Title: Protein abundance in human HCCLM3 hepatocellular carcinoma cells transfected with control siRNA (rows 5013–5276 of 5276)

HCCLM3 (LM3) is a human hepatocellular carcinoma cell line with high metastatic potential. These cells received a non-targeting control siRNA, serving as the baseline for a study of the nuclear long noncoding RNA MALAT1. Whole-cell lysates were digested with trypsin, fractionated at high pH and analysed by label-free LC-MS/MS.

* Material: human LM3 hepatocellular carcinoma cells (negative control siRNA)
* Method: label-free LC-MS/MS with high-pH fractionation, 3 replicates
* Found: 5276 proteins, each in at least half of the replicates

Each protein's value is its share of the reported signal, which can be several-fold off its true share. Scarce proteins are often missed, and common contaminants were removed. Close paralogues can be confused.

Rank	Symbol	Accession	Protein	Share (ppm)
5013	ZDHHC20	Q5W0Z9	Palmitoyltransferase ZDHHC20	1.8
5014	VPS72	Q15906	Vacuolar protein sorting-associated protein 72 homolog	1.8
5015	ARHGAP42	A6NI28	Rho GTPase-activating protein 42	1.7
5016	MTG2	Q9H4K7	Mitochondrial ribosome-associated GTPase 2	1.7
5017	NAA16	Q6N069	N-alpha-acetyltransferase 16, NatA auxiliary subunit	1.7
5018	SFXN2	Q96NB2	Sideroflexin-2	1.7
5019	LTBP3	Q9NS15	Latent-transforming growth factor beta-binding protein 3	1.7
5020	DNAJB2	P25686	DnaJ homolog subfamily B member 2	1.7
5021	CAPN15	O75808	Calpain-15	1.7
5022	BLTP3B	A0JNW5	Bridge-like lipid transfer protein family member 3B	1.7
5023	TIMM10B	Q9Y5J6	Mitochondrial import inner membrane translocase subunit Tim10 B	1.7
5024	RGPD8	O14715	RANBP2-like and GRIP domain-containing protein 8	1.7
5025	GFPT2	O94808	Glutamine--fructose-6-phosphate aminotransferase [isomerizing] 2	1.7
5026	ST6GALNAC4	Q9H4F1	Alpha-N-acetyl-neuraminyl-2,3-beta-galactosyl-1,3-N-acetyl-galactosaminide alpha-2,6-sialyltransferase	1.7
5027	MBD4	O95243	Methyl-CpG-binding domain protein 4	1.7
5028	ASAP2	O43150	Arf-GAP with SH3 domain, ANK repeat and PH domain-containing protein 2	1.7
5029	TRIM4	Q9C037	E3 ubiquitin-protein ligase TRIM4	1.7
5030	CLK2	P49760	Dual specificity protein kinase CLK2	1.7
5031	UBE2J1	Q9Y385	Ubiquitin-conjugating enzyme E2 J1	1.7
5032	SLC46A1	Q96NT5	Proton-coupled folate transporter	1.6
5033	FOXC2	Q99958	Forkhead box protein C2	1.6
5034	C1orf198	Q9H425	Uncharacterized protein C1orf198	1.6
5035	RB1	P06400	Retinoblastoma-associated protein	1.6
5036	PYGO2	Q9BRQ0	Pygopus homolog 2	1.6
5037	BECN1	Q14457	Beclin-1	1.6
5038	PRSS23	O95084	Serine protease 23	1.6
5039	TRUB2	O95900	Pseudouridylate synthase TRUB2, mitochondrial	1.6
5040	GPRC5C	Q9NQ84	G-protein coupled receptor family C group 5 member C	1.6
5041	RRM2B	Q7LG56	Ribonucleoside-diphosphate reductase subunit M2 B	1.6
5042	BCOR	Q6W2J9	BCL-6 corepressor	1.6
5043	PDZD8	Q8NEN9	PDZ domain-containing protein 8	1.6
5044	WNT5A	P41221	Protein Wnt-5a	1.6
5045	PRPF18	Q99633	Pre-mRNA-splicing factor 18	1.6
5046	ZMYM2	Q9UBW7	Zinc finger MYM-type protein 2	1.6
5047	ANAPC10	Q9UM13	Anaphase-promoting complex subunit 10	1.6
5048	KIF18A	Q8NI77	Kinesin-like protein KIF18A	1.6
5049	SFT2D3	Q587I9	Vesicle transport protein SFT2C	1.6
5050	GPRIN1	Q7Z2K8	G protein-regulated inducer of neurite outgrowth 1	1.6
5051	TMEM50A	O95807	Transmembrane protein 50A	1.5
5052	SIRT6	Q8N6T7	NAD-dependent protein deacylase sirtuin-6	1.5
5053	COMMD5	Q9GZQ3	COMM domain-containing protein 5	1.5
5054	SPAG1	Q07617	Sperm-associated antigen 1	1.5
5055	ZDHHC14	Q8IZN3	Palmitoyltransferase ZDHHC14	1.5
5056	RAB3IL1	Q8TBN0	Guanine nucleotide exchange factor for Rab-3A	1.5
5057	UBIAD1	Q9Y5Z9	UbiA prenyltransferase domain-containing protein 1	1.5
5058	MLLT6	P55198	Protein AF-17	1.5
5059	EGFL7	Q9UHF1	Epidermal growth factor-like protein 7	1.5
5060	SPG11	Q96JI7	Spatacsin	1.5
5061	TUSC1	Q2TAM9	Tumor suppressor candidate gene 1 protein	1.5
5062	ZNF629	Q9UEG4	Zinc finger protein 629	1.5
5063	MUL1	Q969V5	Mitochondrial ubiquitin ligase activator of NFKB 1	1.5
5064	PTDSS2	Q9BVG9	Phosphatidylserine synthase 2	1.5
5065	TOP3A	Q13472	DNA topoisomerase 3-alpha	1.5
5066	GTSE1	Q9NYZ3	G2 and S phase-expressed protein 1	1.5
5067	RNF123	Q5XPI4	E3 ubiquitin-protein ligase RNF123	1.5
5068	FAM193A	P78312	Protein FAM193A	1.5
5069	F8A1	P23610	40-kDa huntingtin-associated protein	1.5
5070	TCEAL1	Q15170	Transcription elongation factor A protein-like 1	1.5
5071	RASAL2	Q9UJF2	Ras GTPase-activating protein nGAP	1.5
5072	ZFAND1	Q8TCF1	AN1-type zinc finger protein 1	1.5
5073	VHL	P40337	von Hippel-Lindau disease tumor suppressor	1.5
5074	RPS29	P62273	Small ribosomal subunit protein uS14	1.5
5075	SLC35F2	Q8IXU6	Solute carrier family 35 member F2	1.5
5076	TRAF7	Q6Q0C0	E3 ubiquitin-protein ligase TRAF7	1.5
5077	PLEKHG2	Q9H7P9	Pleckstrin homology domain-containing family G member 2	1.5
5078	SLC2A13	Q96QE2	Proton myo-inositol cotransporter	1.5
5079	CAMSAP3	Q9P1Y5	Calmodulin-regulated spectrin-associated protein 3	1.5
5080	RNF220	Q5VTB9	E3 ubiquitin-protein ligase RNF220	1.4
5081	RSRC1	Q96IZ7	Serine/Arginine-related protein 53	1.4
5082	PAFAH2	Q99487	Platelet-activating factor acetylhydrolase 2, cytoplasmic	1.4
5083	NISCH	Q9Y2I1	Nischarin	1.4
5084	KANSL2	Q9H9L4	KAT8 regulatory NSL complex subunit 2	1.4
5085	TDP1	Q9NUW8	Tyrosyl-DNA phosphodiesterase 1	1.4
5086	ESAM	Q96AP7	Endothelial cell-selective adhesion molecule	1.4
5087	TFAP4	Q01664	Transcription factor AP-4	1.4
5088	TMEM30A	Q9NV96	Cell cycle control protein 50A	1.4
5089	TIPIN	Q9BVW5	TIMELESS-interacting protein	1.4
5090	KDM4C	Q9H3R0	Lysine-specific demethylase 4C	1.4
5091	ATXN3	P54252	Ataxin-3	1.4
5092	CETN3	O15182	Centrin-3	1.4
5093	RNF115	Q9Y4L5	E3 ubiquitin-protein ligase RNF115	1.4
5094	HACD2	Q6Y1H2	Very-long-chain (3R)-3-hydroxyacyl-CoA dehydratase 2	1.4
5095	PTPN9	P43378	Tyrosine-protein phosphatase non-receptor type 9	1.4
5096	FAM32A	Q9Y421	Protein FAM32A	1.4
5097	PARP16	Q8N5Y8	Protein mono-ADP-ribosyltransferase PARP16	1.4
5098	ITFG1	Q8TB96	T-cell immunomodulatory protein	1.4
5099	CDCA8	Q53HL2	Borealin	1.4
5100	ZNF385A	Q96PM9	Zinc finger protein 385A	1.4
5101	FZD10	Q9ULW2	Frizzled-10	1.4
5102	PBX2	P40425	Pre-B-cell leukemia transcription factor 2	1.4
5103	PEX1	O43933	Peroxisomal ATPase PEX1	1.4
5104	PRDM2	Q13029	PR domain zinc finger protein 2	1.4
5105	BRF1	Q92994	Transcription factor IIIB 90 kDa subunit	1.4
5106	ASPSCR1	Q9BZE9	Tether containing UBX domain for GLUT4	1.4
5107	CRYBG1	Q9Y4K1	Beta/gamma crystallin domain-containing protein 1	1.4
5108	SAP30	O75446	Histone deacetylase complex subunit SAP30	1.4
5109	MBNL2	Q5VZF2	Muscleblind-like protein 2	1.4
5110	SLC7A6OS	Q96CW6	Probable RNA polymerase II nuclear localization protein SLC7A6OS	1.3
5111	FAM13A	O94988	Protein FAM13A	1.3
5112	CHST3	Q7LGC8	Carbohydrate sulfotransferase 3	1.3
5113	HLCS	P50747	Biotin--protein ligase	1.3
5114	NADSYN1	Q6IA69	Glutamine-dependent NAD(+) synthetase	1.3
5115	ATF7IP	Q6VMQ6	Activating transcription factor 7-interacting protein 1	1.3
5116	HEXIM2	Q96MH2	Protein HEXIM2	1.3
5117	SNAP47	Q5SQN1	Synaptosomal-associated protein 47	1.3
5118	ATPAF2	Q8N5M1	ATP synthase mitochondrial F1 complex assembly factor 2	1.3
5119	TMEM115	Q12893	Transmembrane protein 115	1.3
5120	CCDC18	Q5T9S5	Coiled-coil domain-containing protein 18	1.3
5121	SMOC1	Q9H4F8	SPARC-related modular calcium-binding protein 1	1.3
5122	WDTC1	Q8N5D0	WD and tetratricopeptide repeats protein 1	1.3
5123	GTF2IRD1	Q9UHL9	General transcription factor II-I repeat domain-containing protein 1	1.3
5124	PCBD2	Q9H0N5	Pterin-4-alpha-carbinolamine dehydratase 2	1.3
5125	AGPAT5	Q9NUQ2	1-acyl-sn-glycerol-3-phosphate acyltransferase epsilon	1.3
5126	KLF16	Q9BXK1	Krueppel-like factor 16	1.3
5127	NOTCH3	Q9UM47	Neurogenic locus notch homolog protein 3	1.2
5128	USP25	Q9UHP3	Ubiquitin carboxyl-terminal hydrolase 25	1.2
5129	PAGR1	Q9BTK6	PAXIP1-associated glutamate-rich protein 1	1.2
5130	FBXO28	Q9NVF7	F-box only protein 28	1.2
5131	CA12	O43570	Carbonic anhydrase 12	1.2
5132	STX11	O75558	Syntaxin-11	1.2
5133	POLR3H	Q9Y535	DNA-directed RNA polymerase III subunit RPC8	1.2
5134	UACA	Q9BZF9	Uveal autoantigen with coiled-coil domains and ankyrin repeats	1.2
5135	CENPC	Q03188	Centromere protein C	1.2
5136	MIER3	Q7Z3K6	Mesoderm induction early response protein 3	1.2
5137	FMC1	Q96HJ9	Protein FMC1 homolog	1.2
5138	SMG5	Q9UPR3	Nonsense-mediated mRNA decay factor SMG5	1.2
5139	ACAP3	Q96P50	Arf-GAP with coiled-coil, ANK repeat and PH domain-containing protein 3	1.2
5140	SREBF1	P36956	Sterol regulatory element-binding protein 1	1.2
5141	DNMT3A	Q9Y6K1	DNA (cytosine-5)-methyltransferase 3A	1.2
5142	TRMU	O75648	Mitochondrial tRNA-specific 2-thiouridylase 1	1.2
5143	DGKZ	Q13574	Diacylglycerol kinase zeta	1.2
5144	MND1	Q9BWT6	Meiotic nuclear division protein 1 homolog	1.2
5145	FSTL3	O95633	Follistatin-related protein 3	1.2
5146	TIMM29	Q9BSF4	Mitochondrial import inner membrane translocase subunit Tim29	1.2
5147	GRAMD1A	Q96CP6	Protein Aster-A	1.2
5148	NSL1	Q96IY1	Kinetochore-associated protein NSL1 homolog	1.2
5149	SLC9A1	P19634	Sodium/hydrogen exchanger 1	1.2
5150	RNF10	Q8N5U6	E3 ubiquitin-protein ligase RNF10	1.1
5151	STK17A	Q9UEE5	Serine/threonine-protein kinase 17A	1.1
5152	TNNC1	P63316	Troponin C, slow skeletal and cardiac muscles	1.1
5153	LAMB2	P55268	Laminin subunit beta-2	1.1
5154	CHD9	Q3L8U1	Chromodomain-helicase-DNA-binding protein 9	1.1
5155	SDC1	P18827	Syndecan-1	1.1
5156	VASN	Q6EMK4	Vasorin	1.1
5157	NBEAL1	Q6ZS30	Neurobeachin-like protein 1	1.1
5158	RHBDD2	Q6NTF9	Rhomboid domain-containing protein 2	1.1
5159	GEMIN2	O14893	Gem-associated protein 2	1.1
5160	AMFR	Q9UKV5	E3 ubiquitin-protein ligase AMFR	1.1
5161	TUBGCP5	Q96RT8	Gamma-tubulin complex component 5	1.1
5162	TTF1	Q15361	Transcription termination factor 1	1.1
5163	ZFP30	Q9Y2G7	Zinc finger protein 30 homolog	1
5164	PTEN	P60484	Phosphatidylinositol 3,4,5-trisphosphate 3-phosphatase and dual-specificity protein phosphatase PTEN	1
5165	TRIM11	Q96F44	E3 ubiquitin-protein ligase TRIM11	1
5166	LIN37	Q96GY3	Protein lin-37 homolog	1
5167	JPH2	Q9BR39	Junctophilin-2	1
5168	CCDC85C	A6NKD9	Coiled-coil domain-containing protein 85C	1
5169	ZNF770	Q6IQ21	Zinc finger protein 770	1
5170	CARD19	Q96LW7	Caspase recruitment domain-containing protein 19	1
5171	GSTCD	Q8NEC7	Glutathione S-transferase C-terminal domain-containing protein	1
5172	CHSY1	Q86X52	Chondroitin sulfate synthase 1	0.99
5173	NEPRO	Q6NW34	Nucleolus and neural progenitor protein	0.99
5174	SMARCD3	Q6STE5	SWI/SNF-related matrix-associated actin-dependent regulator of chromatin subfamily D member 3	0.99
5175	FBXL15	Q9H469	F-box/LRR-repeat protein 15	0.98
5176	FGD4	Q96M96	FYVE, RhoGEF and PH domain-containing protein 4	0.98
5177	CDCA5	Q96FF9	Sororin	0.98
5178	DOCK1	Q14185	Dedicator of cytokinesis protein 1	0.97
5179	ANKS3	Q6ZW76	Ankyrin repeat and SAM domain-containing protein 3	0.96
5180	AGAP3	Q96P47	Arf-GAP with GTPase, ANK repeat and PH domain-containing protein 3	0.95
5181	SMPD1	P17405	Sphingomyelin phosphodiesterase	0.95
5182	FBXO11	Q86XK2	F-box only protein 11	0.94
5183	GTF2H4	Q92759	General transcription factor IIH subunit 4	0.94
5184	GPATCH2	Q9NW75	G patch domain-containing protein 2	0.93
5185	EME1	Q96AY2	Structure-specific endonuclease subunit EME1	0.93
5186	TRIT1	Q9H3H1	tRNA dimethylallyltransferase	0.92
5187	GKAP1	Q5VSY0	G kinase-anchoring protein 1	0.92
5188	RAD17	O75943	Cell cycle checkpoint protein RAD17	0.91
5189	FAM83D	Q9H4H8	Protein FAM83D	0.9
5190	VPS8	Q8N3P4	Vacuolar protein sorting-associated protein 8 homolog	0.89
5191	ARHGEF17	Q96PE2	Rho guanine nucleotide exchange factor 17	0.89
5192	SLC6A8	P48029	Sodium- and chloride-dependent creatine transporter 1	0.87
5193	RAD9A	Q99638	Cell cycle checkpoint control protein RAD9A	0.87
5194	PTPRA	P18433	Receptor-type tyrosine-protein phosphatase alpha	0.87
5195	KMT2B	Q9UMN6	Histone-lysine N-methyltransferase 2B	0.86
5196	FSD1	Q9BTV5	Fibronectin type III and SPRY domain-containing protein 1	0.85
5197	PPP1R15B	Q5SWA1	Protein phosphatase 1 regulatory subunit 15B	0.85
5198	SP140L/SP140	Q9H930	Nuclear body protein SP140-like protein	0.84
5199	NDOR1	Q9UHB4	NADPH-dependent diflavin oxidoreductase 1	0.84
5200	SNRK	Q9NRH2	SNF-related serine/threonine-protein kinase	0.83
5201	MYO5B	Q9ULV0	Unconventional myosin-Vb	0.83
5202	TAOK2	Q9UL54	Serine/threonine-protein kinase TAO2	0.83
5203	FBXW11	Q9UKB1	F-box/WD repeat-containing protein 11	0.82
5204	RUFY2	Q8WXA3	RUN and FYVE domain-containing protein 2	0.82
5205	BPGM	P07738	Bisphosphoglycerate mutase	0.82
5206	TCEAL9	Q9UHQ7	Transcription elongation factor A protein-like 9	0.82
5207	MAP4K5	Q9Y4K4	Mitogen-activated protein kinase kinase kinase kinase 5	0.79
5208	CARD6	Q9BX69	Caspase recruitment domain-containing protein 6	0.79
5209	HLA-F	P30511	HLA class I histocompatibility antigen, alpha chain F	0.78
5210	ERBB2	P04626	Receptor tyrosine-protein kinase erbB-2	0.78
5211	KDM5B	Q9UGL1	Lysine-specific demethylase 5B	0.77
5212	RNF11	Q9Y3C5	RING finger protein 11	0.76
5213	SHROOM1	Q2M3G4	Protein Shroom1	0.76
5214	ZNF552/ZNF586	Q9H707	Zinc finger protein 552	0.75
5215	POGK	Q9P215	Pogo transposable element with KRAB domain	0.75
5216	RABGAP1L	Q5R372	Rab GTPase-activating protein 1-like	0.75
5217	PRORP	O15091	Mitochondrial ribonuclease P catalytic subunit	0.75
5218	ZNF184	Q99676	Zinc finger protein 184	0.74
5219	FRMD8	Q9BZ67	FERM domain-containing protein 8	0.73
5220	JARID2	Q92833	Protein Jumonji	0.73
5221	MICALL1	Q8N3F8	MICAL-like protein 1	0.72
5222	RXRA	P19793	Retinoic acid receptor RXR-alpha	0.72
5223	CHD7	Q9P2D1	Chromodomain-helicase-DNA-binding protein 7	0.71
5224	MAGEA6/MAGEA3/MAGEA2/…	P43360	Melanoma-associated antigen 6	0.71
5225	NAGPA	Q9UK23	N-acetylglucosamine-1-phosphodiester alpha-N-acetylglucosaminidase	0.7
5226	CCDC91	Q7Z6B0	Coiled-coil domain-containing protein 91	0.69
5227	SPIRE1	Q08AE8	Protein spire homolog 1	0.69
5228	ARHGEF12	Q9NZN5	Rho guanine nucleotide exchange factor 12	0.69
5229	SECISBP2L	Q93073	Selenocysteine insertion sequence-binding protein 2-like	0.69
5230	GTF3A	Q92664	Transcription factor IIIA	0.69
5231	SPIRE2	Q8WWL2	Protein spire homolog 2	0.68
5232	RECQL5	O94762	ATP-dependent DNA helicase Q5	0.68
5233	DMXL2	Q8TDJ6	DmX-like protein 2	0.67
5234	SNX24/SNX22	Q9Y343	Sorting nexin-24	0.66
5235	ZFAND2B	Q8WV99	AN1-type zinc finger protein 2B	0.62
5236	ZNF512B	Q96KM6	Zinc finger protein 512B	0.61
5237	MTCL2	O94964	Microtubule cross-linking factor 2	0.61
5238	CEP295	Q9C0D2	Centrosomal protein of 295 kDa	0.6
5239	CCDC117	Q8IWD4	Coiled-coil domain-containing protein 117	0.6
5240	SLC38A10	Q9HBR0	Solute carrier family 38 member 10	0.6
5241	ZNF221	Q9UK13	Zinc finger protein 221	0.58
5242	FRK	P42685	Tyrosine-protein kinase FRK	0.57
5243	ZNF845	Q96IR2	Zinc finger protein 845	0.57
5244	EPG5	Q9HCE0	Ectopic P granules protein 5 homolog	0.56
5245	IRAK4	Q9NWZ3	Interleukin-1 receptor-associated kinase 4	0.55
5246	INO80B	Q9C086	INO80 complex subunit B	0.55
5247	FOXF1/FOXF2	Q12946	Forkhead box protein F1	0.55
5248	CEP57	Q86XR8	Centrosomal protein of 57 kDa	0.55
5249	WIPF1	O43516	WAS/WASL-interacting protein family member 1	0.53
5250	ADIPOR1	Q96A54	Adiponectin receptor protein 1	0.53
5251	TRIM5	Q9C035	Tripartite motif-containing protein 5	0.52
5252	ECT2	Q9H8V3	Protein ECT2	0.51
5253	ABCB8	Q9NUT2	Mitochondrial potassium channel ATP-binding subunit	0.51
5254	ZHX3	Q9H4I2	Zinc fingers and homeoboxes protein 3	0.5
5255	ZNF146	Q15072	Zinc finger protein OZF	0.5
5256	IGF2BP2	Q9Y6M1	Insulin-like growth factor 2 mRNA-binding protein 2	0.49
5257	WASF1	Q92558	Actin-binding protein WASF1	0.49
5258	ZNF3	P17036	Zinc finger protein 3	0.49
5259	GPAT3	Q53EU6	Glycerol-3-phosphate acyltransferase 3	0.48
5260	MED13	Q9UHV7	Mediator of RNA polymerase II transcription subunit 13	0.48
5261	TENT2	Q6PIY7	Poly(A) RNA polymerase GLD2	0.47
5262	TAPT1	Q6NXT6	Transmembrane anterior posterior transformation protein 1 homolog	0.46
5263	NOS1AP	O75052	Carboxyl-terminal PDZ ligand of neuronal nitric oxide synthase protein	0.45
5264	ZNF324/ZNF324B	O75467	Zinc finger protein 324A	0.43
5265	OXLD1	Q5BKU9	Oxidoreductase-like domain-containing protein 1	0.4
5266	SMAD1	Q15797	Mothers against decapentaplegic homolog 1	0.38
5267	TNK1	Q13470	Non-receptor tyrosine-protein kinase TNK1	0.37
5268	ZNF526	Q8TF50	Zinc finger protein 526	0.36
5269	CCDC14	Q49A88	Coiled-coil domain-containing protein 14	0.31
5270	ASXL1	Q8IXJ9	Polycomb group protein ASXL1	0.31
5271	ZNF260/ZNF565/ZNF599	Q3ZCT1	Zinc finger protein 260	0.29
5272	ZNF646	O15015	Zinc finger protein 646	0.26
5273	CDKL5	O76039	Cyclin-dependent kinase-like 5	0.22
5274	TJP3	O95049	Tight junction protein ZO-3	0.18
5275	ATXN7	O15265	Ataxin-7	0.13
5276	ZNF707	Q96C28	Zinc finger protein 707	0.12